Lysine acetylation sites in HDAC2-knockout human HAP1 cells expressing catalytically inactive HDAC2

Human HAP1 cells lacking endogenous HDAC2 but expressing a catalytically inactive HDAC2 transgene from the AAVS1 locus were compared with wild-type cells. In these cells the only HDAC2 present cannot deacetylate, yet it can still assemble into corepressor complexes with HDAC1. Acetylated peptides were enriched with an anti-acetyl-lysine antibody.

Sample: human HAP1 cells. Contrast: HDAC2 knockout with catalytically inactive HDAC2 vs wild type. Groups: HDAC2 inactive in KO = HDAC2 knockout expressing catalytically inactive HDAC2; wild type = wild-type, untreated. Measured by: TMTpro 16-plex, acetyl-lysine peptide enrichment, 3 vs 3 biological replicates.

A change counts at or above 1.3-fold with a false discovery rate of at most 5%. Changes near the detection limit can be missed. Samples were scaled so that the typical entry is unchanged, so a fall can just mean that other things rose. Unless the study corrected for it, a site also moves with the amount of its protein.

Of 19764 acetylation sites tested, 118 were higher and 75 lower in “HDAC2 inactive in KO” than in “wild type”.

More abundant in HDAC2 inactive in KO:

| gene | site | accession | fold | replicates agreeing | q |
| --- | --- | --- | --- | --- | --- |
| MTA2 | K592 | O94776 | 5.2× | 3/3 | 0.005 |
| HOXD8 | K12 | P13378 | 5.1× | 3/3 | 0.0002 |
| RREB1 | K189 | Q92766 | 4.8× | 2/2 | 0.04 |
| NOVA2 | K23 | Q9UNW9 | 4.3× | 2/2 | 0.007 |
| TCEAL2 | K52 | Q9H3H9 | 4× | 2/2 | 0.03 |
| RBM20 | K434 | Q5T481 | 3.4× | 3/3 | 0.03 |
| LIN54 | K244 | Q6MZP7 | 3.3× | 3/3 | 0.02 |
| CUX1 | K852 | P39880 | 3.2× | 3/3 | 0.005 |
| CCND1 | K95 | P24385 | 3.1× | 2/2 | 0.02 |
| LEF1 | K86 | Q9UJU2 | 3.1× | 2/2 | 0.02 |
| PAX2 | K98 | Q02962 | 3× | 2/2 | 0.02 |
| MLLT3 | K283 | P42568 | 3× | 3/3 | 0.02 |
| HMGN3 | K55 | Q15651 | 2.7× | 3/3 | 0.007 |
| NPAS1 | K461 | Q99742 | 2.7× | 3/3 | 0.03 |
| IGFN1 | K226 | Q86VF2 | 2.6× | 3/3 | 0.02 |
| EOMES | K641 | O95936 | 2.6× | 3/3 | 0.04 |
| MAPT | K628 | P10636 | 2.5× | 3/3 | 0.01 |
| IGF1R | K709 | P08069 | 2.5× | 2/2 | 0.04 |
| VGLL3 | K44 | A8MV65 | 2.5× | 3/3 | 0.03 |
| PRC1 | K534 | O43663 | 2.5× | 2/2 | 0.04 |
| TCF20 | K1281 | Q9UGU0 | 2.5× | 3/3 | 0.01 |
| ZNF618 | K322 | Q5T7W0 | 2.4× | 3/3 | 0.009 |
| MYBL1 | K621 | P10243 | 2.4× | 3/3 | 0.04 |
| ZNF217 | K373 | O75362 | 2.4× | 2/2 | 0.03 |
| CCND2 | K45 | P30279 | 2.3× | 3/3 | 0.009 |
| ALX4 | K42 | Q9H161 | 2.3× | 3/3 | 0.04 |
| ZNF260 | K189 | Q3ZCT1 | 2.3× | 3/3 | 0.04 |
| BRPF1 | K896 | P55201 | 2.3× | 3/3 | 0.04 |
| CDCA7L | K151 | Q96GN5 | 2.3× | 3/3 | 0.02 |
| NFIB | K321 | O00712 | 2.3× | 3/3 | 0.02 |
| PHIP | K1399 | Q8WWQ0 | 2.3× | 3/3 | 0.03 |
| THYN1 | K16 | Q9P016 | 2.3× | 3/3 | 0.02 |
| TIGD1 | K582 | Q96MW7 | 2.2× | 3/3 | 0.01 |
| SMARCC2 | K326 | Q8TAQ2 | 2.2× | 3/3 | 0.03 |
| ALCAM | K318 | Q13740 | 2.2× | 3/3 | 0.01 |
| RCOR1 | K14 | Q9UKL0 | 2.2× | 3/3 | 0.02 |
| ZNF618 | K851 | Q5T7W0 | 2.2× | 3/3 | 0.03 |
| ETS1 | K245 | P14921 | 2.2× | 3/3 | 0.01 |
| ZNF185 | K313 | O15231 | 2.2× | 3/3 | 0.03 |
| BCL11A | K384 | Q9H165 | 2.2× | 2/2 | 0.04 |
| MBTD1 | K574 | Q05BQ5 | 2.2× | 3/3 | 0.03 |
| MBD5 | K1402 | Q9P267 | 2.2× | 2/2 | 0.03 |
| ZNF740 | K78 | Q8NDX6 | 2.2× | 3/3 | 0.03 |
| ZFHX3 | K1194 | Q15911 | 2.2× | 2/2 | 0.05 |
| CDCA7L | K159 | Q96GN5 | 2.2× | 3/3 | 0.04 |
| MITF | K128 | O75030 | 2.1× | 3/3 | 0.02 |
| MACROH2A2 | K304 | Q9P0M6 | 2.1× | 3/3 | 0.01 |
| MYBL1 | K206 | P10243 | 2.1× | 3/3 | 0.04 |
| ATAD2 | K47 | Q6PL18 | 2.1× | 3/3 | 0.02 |
| ZNF217 | K853 | O75362 | 2.1× | 3/3 | 0.03 |
| NFIA | K276 | Q12857 | 2.1× | 3/3 | 0.01 |
| DPPA4 | K77 | Q7L190 | 2× | 3/3 | 0.02 |
| IGF1R | K696 | P08069 | 2× | 2/2 | 0.04 |
| NCOA6 | K1350 | Q14686 | 2× | 2/2 | 0.04 |
| MLLT3 | K296 | P42568 | 2× | 2/2 | 0.04 |
| RERE | K1158 | Q9P2R6 | 2× | 3/3 | 0.04 |
| LIMCH1 | K867 | Q9UPQ0 | 2× | 3/3 | 0.03 |
| OLIG2 | K69 | Q13516 | 2× | 3/3 | 0.03 |
| BCL7A | K196 | Q4VC05 | 2× | 3/3 | 0.04 |
| KAT6A | K350 | Q92794 | 2× | 3/3 | 0.04 |
| ACOT8 | K169 | O14734 | 2× | 2/2 | 0.04 |
| MED27 | K145 | Q6P2C8 | 2× | 3/3 | 0.02 |
| KAT6A | K355 | Q92794 | 1.9× | 3/3 | 0.04 |
| BRCA2 | K601 | P51587 | 1.9× | 3/3 | 0.05 |
| MEAF6 | K74 | Q9HAF1 | 1.9× | 3/3 | 0.05 |
| BRD7 | K328 | Q9NPI1 | 1.9× | 3/3 | 0.04 |
| ATAD2 | K609 | Q6PL18 | 1.9× | 2/2 | 0.04 |
| TMT1A | K219 | Q9H8H3 | 1.9× | 2/2 | 0.04 |
| CHRAC1 | K102 | Q9NRG0 | 1.9× | 3/3 | 0.05 |
| MAMLD1 | K685 | Q13495 | 1.9× | 3/3 | 0.05 |
| ATAD2 | K55 | Q6PL18 | 1.9× | 3/3 | 0.04 |
| TWIST1 | K33 | Q15672 | 1.9× | 3/3 | 0.05 |
| ZNF609 | K651 | O15014 | 1.9× | 3/3 | 0.05 |
| ZC3HAV1L | K291 | Q96H79 | 1.9× | 3/3 | 0.03 |
| PRDM2 | K690 | Q13029 | 1.9× | 3/3 | 0.04 |
| CHD4 | K304 | Q14839 | 1.9× | 3/3 | 0.04 |
| BLM | K29 | P54132 | 1.9× | 3/3 | 0.04 |
| MRGBP | K200 | Q9NV56 | 1.9× | 3/3 | 0.03 |
| NCOA6 | K2058 | Q14686 | 1.9× | 3/3 | 0.03 |
| CFDP1 | K230 | Q9UEE9 | 1.9× | 3/3 | 0.03 |
| TCF20 | K1267 | Q9UGU0 | 1.8× | 3/3 | 0.04 |
| ZNF644 | K192 | Q9H582 | 1.8× | 3/3 | 0.04 |
| MACROD1 | K148 | Q9BQ69 | 1.8× | 2/2 | 0.05 |
| MBTD1 | K69 | Q05BQ5 | 1.8× | 3/3 | 0.04 |
| RAI1 | K1083 | Q7Z5J4 | 1.8× | 3/3 | 0.04 |
| DPPA4 | K107 | Q7L190 | 1.8× | 3/3 | 0.03 |
| KLF16 | K185 | Q9BXK1 | 1.8× | 3/3 | 0.04 |
| DOCK6 | K1871 | Q96HP0 | 1.8× | 3/3 | 0.04 |
| GGH | K287 | Q92820 | 1.8× | 3/3 | 0.03 |
| UBE2E3 | K54 | Q969T4 | 1.8× | 3/3 | 0.04 |
| TCF20 | K549 | Q9UGU0 | 1.8× | 3/3 | 0.04 |
| WDHD1 | K1081 | O75717 | 1.8× | 3/3 | 0.04 |
| MTA2 | K595 | O94776 | 1.8× | 3/3 | 0.04 |
| RAI1 | K77 | Q7Z5J4 | 1.8× | 3/3 | 0.04 |
| FAM200C | K106 | Q8IZ13 | 1.8× | 3/3 | 0.03 |
| NFIC | K280 | P08651 | 1.8× | 3/3 | 0.04 |
| BRD2 | K342 | P25440 | 1.8× | 3/3 | 0.05 |
| SP110 | K199 | Q9HB58 | 1.8× | 3/3 | 0.04 |
| MDN1 | K5098 | Q9NU22 | 1.8× | 3/3 | 0.03 |
| RAI1 | K1093 | Q7Z5J4 | 1.8× | 3/3 | 0.05 |
| CSRP2 | K112 | Q16527 | 1.8× | 3/3 | 0.03 |
| AHDC1 | K1418 | Q5TGY3 | 1.7× | 3/3 | 0.05 |
| CERS1 | K87 | P27544 | 1.7× | 3/3 | 0.05 |
| HDGFL3 | K141 | Q9Y3E1 | 1.7× | 3/3 | 0.04 |
| SNCA | K96 | P37840 | 1.7× | 3/3 | 0.04 |
| MLLT1 | K298 | Q03111 | 1.7× | 3/3 | 0.05 |
| N4BP2L2 | K133 | Q92802 | 1.7× | 3/3 | 0.05 |
| BAZ2B | K968 | Q9UIF8 | 1.6× | 3/3 | 0.05 |
| SMARCB1 | K70 | Q12824 | 1.6× | 3/3 | 0.05 |
| ZC3HAV1L | K185 | Q96H79 | 1.6× | 3/3 | 0.03 |
| SMARCC2 | K584 | Q8TAQ2 | 1.6× | 3/3 | 0.04 |
| GPRIN1 | K660 | Q7Z2K8 | 1.6× | 3/3 | 0.04 |
| NES | K259 | P48681 | 1.6× | 3/3 | 0.04 |
| HSD17B7 | K321 | P56937 | 1.6× | 3/3 | 0.05 |
| NES | K120 | P48681 | 1.6× | 3/3 | 0.04 |
| PTPN2 | K287 | P17706 | 1.6× | 3/3 | 0.04 |
| TAX1BP1 | K549 | Q86VP1 | 1.6× | 3/3 | 0.04 |
| MPP2 | K340 | Q14168 | 1.6× | 3/3 | 0.04 |

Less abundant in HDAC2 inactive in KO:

| symbol | residue | accession | fold | replicates agreeing | q |
| --- | --- | --- | --- | --- | --- |
| SERPINB9 | K96 | P50453 | 9.7× | 3/3 | 5e-05 |
| HDAC2 | K474 | Q92769 | 4.2× | 3/3 | 0.005 |
| HDAC2 | K478 | Q92769 | 3.8× | 3/3 | 0.009 |
| NAV3 | K482 | Q8IVL0 | 3.7× | 3/3 | 0.001 |
| GPC4 | K147 | O75487 | 2.3× | 3/3 | 0.03 |
| CA2 | K39 | P00918 | 2.3× | 2/2 | 0.04 |
| PLS3 | K582 | P13797 | 2.3× | 3/3 | 0.01 |
| PGK1 | K11 | P00558 | 2.3× | 3/3 | 0.02 |
| PGK1 | K275 | P00558 | 2.2× | 3/3 | 0.01 |
| FH | K292 | P07954 | 2.2× | 2/2 | 0.05 |
| PGK1 | K191 | P00558 | 2.2× | 3/3 | 0.03 |
| GPC4 | K104 | O75487 | 2.1× | 3/3 | 0.03 |
| PGK1 | K220 | P00558 | 2.1× | 3/3 | 0.03 |
| TFB2M | K386 | Q9H5Q4 | 2.1× | 2/2 | 0.04 |
| HDAC2 | K144 | Q92769 | 2.1× | 3/3 | 0.02 |
| SERPINB9 | K313 | P50453 | 2× | 3/3 | 0.04 |
| MSN | K514 | P26038 | 2× | 3/3 | 0.03 |
| PGK1 | K272 | P00558 | 2× | 3/3 | 0.04 |
| ANXA1 | K97 | P04083 | 2× | 3/3 | 0.03 |
| HCLS1 | K223 | P14317 | 2× | 3/3 | 0.01 |
| AMER1 | K27 | Q5JTC6 | 2× | 3/3 | 0.04 |
| MSN | K162 | P26038 | 2× | 3/3 | 0.04 |
| GPC4 | K58 | O75487 | 2× | 3/3 | 0.02 |
| PLEC | K1401 | Q15149 | 1.9× | 3/3 | 0.04 |
| GPC3 | K394 | P51654 | 1.9× | 3/3 | 0.03 |
| PLS3 | K545 | P13797 | 1.9× | 3/3 | 0.01 |
| TAGLN2 | K17 | P37802 | 1.9× | 3/3 | 0.03 |
| MT1X | K25 | P80297 | 1.9× | 3/3 | 0.04 |
| PYGB | K370 | P11216 | 1.9× | 3/3 | 0.03 |
| MT1E | K43 | P04732 | 1.9× | 3/3 | 0.05 |
| ASNS | K244 | P08243 | 1.9× | 3/3 | 0.03 |
| PGK1 | K146 | P00558 | 1.9× | 3/3 | 0.03 |
| ADI1 | K73 | Q9BV57 | 1.8× | 3/3 | 0.04 |
| ZMAT2 | K123 | Q96NC0 | 1.8× | 2/2 | 0.04 |
| MSN | K568 | P26038 | 1.8× | 3/3 | 0.02 |
| GPC3 | K340 | P51654 | 1.8× | 3/3 | 0.02 |
| PGK1 | K48 | P00558 | 1.8× | 3/3 | 0.05 |
| ARID4B | K1117 | Q4LE39 | 1.8× | 2/2 | 0.05 |
| PGK1 | K322 | P00558 | 1.8× | 3/3 | 0.04 |
| S100A6 | K26 | P06703 | 1.7× | 3/3 | 0.04 |
| PGK1 | K323 | P00558 | 1.7× | 3/3 | 0.04 |
| PLS3 | K611 | P13797 | 1.7× | 3/3 | 0.04 |
| GFER | K180 | P55789 | 1.7× | 3/3 | 0.04 |
| MT1E | K56 | P04732 | 1.7× | 3/3 | 0.03 |
| IDH1 | K233 | O75874 | 1.7× | 3/3 | 0.05 |
| IDE | K899 | P14735 | 1.7× | 3/3 | 0.04 |
| MT1X | K43 | P80297 | 1.7× | 3/3 | 0.05 |
| LRRC40 | K17 | Q9H9A6 | 1.7× | 3/3 | 0.03 |
| CDC123 | K218 | O75794 | 1.7× | 3/3 | 0.04 |
| RBM34 | K198 | P42696 | 1.7× | 3/3 | 0.03 |
| PYGB | K316 | P11216 | 1.7× | 3/3 | 0.04 |
| ACTR2 | K381 | P61160 | 1.6× | 3/3 | 0.04 |
| HCLS1 | K123 | P14317 | 1.6× | 3/3 | 0.04 |
| TRIM9 | K345 | Q9C026 | 1.6× | 3/3 | 0.04 |
| RPL26 | K63 | P61254 | 1.6× | 3/3 | 0.05 |
| HSP90AA1 | K245 | P07900 | 1.6× | 3/3 | 0.04 |
| PYGB | K811 | P11216 | 1.6× | 3/3 | 0.04 |
| PLEC | K2452 | Q15149 | 1.6× | 3/3 | 0.05 |
| NAV3 | K1068 | Q8IVL0 | 1.6× | 3/3 | 0.04 |
| ADSS2 | K125 | P30520 | 1.6× | 3/3 | 0.04 |
| CDC123 | K168 | O75794 | 1.6× | 3/3 | 0.04 |
| GPC4 | K74 | O75487 | 1.6× | 3/3 | 0.04 |
| RPS18 | K150 | P62269 | 1.6× | 3/3 | 0.05 |
| FH | K221 | P07954 | 1.6× | 3/3 | 0.05 |
| RBM34 | K322 | P42696 | 1.6× | 3/3 | 0.04 |
| ANXA1 | K53 | P04083 | 1.6× | 3/3 | 0.05 |
| FH | K66 | P07954 | 1.6× | 3/3 | 0.04 |
| EZR | K357 | P15311 | 1.6× | 3/3 | 0.04 |
| GPC3 | K80 | P51654 | 1.6× | 3/3 | 0.04 |
| ASNS | K83 | P08243 | 1.6× | 3/3 | 0.04 |
| TXLNG | K494 | Q9NUQ3 | 1.6× | 3/3 | 0.04 |
| PGK1 | K6 | P00558 | 1.5× | 3/3 | 0.05 |
| MAP1B | K2298 | P46821 | 1.5× | 3/3 | 0.04 |
| EEF1A2 | K165 | Q05639 | 1.5× | 3/3 | 0.04 |
| S100A6 | K47 | P06703 | 1.5× | 3/3 | 0.05 |

The rises resemble those from inactivating HDAC1 or HDAC2 in a wild-type background, with MTA2 K592 and homeobox and developmental regulators such as HOXD8, PAX2, CUX1 and EOMES. Several phosphoglycerate kinase 1 sites fall together, as do sites at the HDAC2 C-terminus where the endogenous protein is missing. This is a single engineered clone, so some changes may be clone-specific.